== Homo sapiens glutamyl-prolyl-tRNA synthetase (EPRS) ==

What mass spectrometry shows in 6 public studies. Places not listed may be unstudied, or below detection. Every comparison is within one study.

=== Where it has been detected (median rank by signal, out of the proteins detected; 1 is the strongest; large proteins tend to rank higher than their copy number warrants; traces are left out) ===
- NALM-6 cells | no. 39 of 8100 (1 study)
- brain microvascular endothelial cells | no. 230 of 4400 (2 studies, 200 to 260)
- ReN-derived astrocytes | no. 490 of 2300 (1 study)

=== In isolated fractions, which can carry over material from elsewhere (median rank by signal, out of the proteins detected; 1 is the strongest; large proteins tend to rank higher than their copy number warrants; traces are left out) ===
- brain microvascular endothelial cells, extracellular vesicles | no. 150 of 2900 (1 study)

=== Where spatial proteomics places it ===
- cytosol | NCI-H2009 cells, NCI-H727 cells

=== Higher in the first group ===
- day 59 duct-like organoids vs day 13 pancreatic progenitors [pancreatic cells differentiated in vitro from human embryonic stem cell line HUES8]: 1.4-fold (n=3)